## PF3D7_1439400 Cytochrome b-c1 complex subunit Rieske, putative in Plasmodium falciparum

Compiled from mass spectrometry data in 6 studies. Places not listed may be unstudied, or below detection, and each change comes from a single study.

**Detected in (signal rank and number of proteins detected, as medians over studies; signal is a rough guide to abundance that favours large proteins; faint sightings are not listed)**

- gametocytes	rank 240 of 4300 (1 study)
- stage V gametocytes	rank 280 of 2300 (1 study)
- cultured cells	rank 850 of 3800 (2 studies, 420 to 1300)
- cultured cells (Plasmodium falciparum with Homo sapiens)	rank 960 of 2500 (1 study)
- asexual blood stage (Plasmodium falciparum with Homo sapiens)	rank 2100 of 5900 (1 study)

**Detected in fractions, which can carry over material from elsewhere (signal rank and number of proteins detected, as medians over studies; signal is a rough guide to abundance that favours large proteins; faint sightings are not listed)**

- gametocytes, 35-45% sucrose fraction	rank 25 of 1700 (1 study)
- gametocytes, 45-60% sucrose fraction	rank 29 of 1700 (1 study)
- gametocytes, 25-35% sucrose fraction	rank 120 of 1600 (1 study)

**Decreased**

- GD1 knockout vs wild type, day 5 [Plasmodium falciparum gametocytes in cultured human red blood cells]: 1.5× (n=5)